**Gossypium hirsutum LOC107959302 Phenylacetaldehyde reductase [A0A1U8PI14]**

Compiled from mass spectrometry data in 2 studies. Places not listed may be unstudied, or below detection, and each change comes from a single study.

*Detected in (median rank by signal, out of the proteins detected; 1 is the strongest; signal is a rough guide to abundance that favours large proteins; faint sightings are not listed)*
• mature pollen  rank 250 of 4400 (1 study)
• pollen  rank 300 of 810 (1 study)
• pollen, binucleate microspore stage  rank 740 of 4500 (1 study)
• pollen, tetrad stage  rank 2400 of 4400 (1 study)
• pollen, uninucleate microspore stage  rank 2400 of 4400 (1 study)